CD99L2 – CD99 antigen-like protein 2 in Macaca fascicularis

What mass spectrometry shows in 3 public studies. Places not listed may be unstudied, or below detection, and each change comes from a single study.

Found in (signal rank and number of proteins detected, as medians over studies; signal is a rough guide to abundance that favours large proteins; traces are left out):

  cerebrospinal fluid | #350 of 640 (1 study)
  cerebral cortex | #3500 of 5300 (1 study)

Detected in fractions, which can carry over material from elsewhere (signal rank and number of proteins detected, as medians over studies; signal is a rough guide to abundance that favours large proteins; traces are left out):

  cerebral cortex, synaptosomes | #580 of 7900 (1 study)